## Tc00.1047053508739.60, Histone H4, Trypanosoma cruzi

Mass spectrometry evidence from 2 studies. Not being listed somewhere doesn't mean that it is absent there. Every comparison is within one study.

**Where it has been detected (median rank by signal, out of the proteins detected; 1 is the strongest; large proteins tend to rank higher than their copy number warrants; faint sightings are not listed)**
• trypomastigotes; #240 of 3400 (1 study)
• amastigotes; #330 of 4700 (1 study)
• cultured cells; #400 of 1900 (1 study)
• epimastigotes; #1200 of 7500 (1 study)
• cultured cells; #650 of 1900 (1 study)